gfap Glial fibrillary acidic protein, Danio rerio

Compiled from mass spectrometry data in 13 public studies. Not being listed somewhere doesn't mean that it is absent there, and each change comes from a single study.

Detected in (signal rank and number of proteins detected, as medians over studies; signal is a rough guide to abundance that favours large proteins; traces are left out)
- brain — #12 of 800 (1 study)
- medulla oblongata — #15 of 580 (1 study)
- retina — #26 of 1300 (1 study)
- larva — #110 of 3700 (2 studies, 78 to 140)
- larval trunk — #370 of 5700 (1 study)
- embryo — #230 of 1500 (3 studies, 31 to 460)
- tectum and habenula — #220 of 720 (1 study)
- eye — #380 of 1700 (2 studies, 310 to 460)
- telencephalon — #280 of 700 (1 study)

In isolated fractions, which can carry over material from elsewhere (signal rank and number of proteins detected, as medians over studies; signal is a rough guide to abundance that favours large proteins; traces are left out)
- lens, nucleus — #66 of 1500 (1 study)
- brain, myelin — #49 of 480 (1 study)
- lens, cortex — #130 of 1600 (1 study)
- retina photoreceptors, outer segments — #120 of 1000 (1 study)

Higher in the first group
- bbs1 knockout vs wild type — whole eyes of adult zebrafish — 1.6× (n=4)

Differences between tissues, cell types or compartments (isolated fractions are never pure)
- lens nucleus vs lens cortex — lens of adult wild-type AB zebrafish — 3.4× higher (n=3)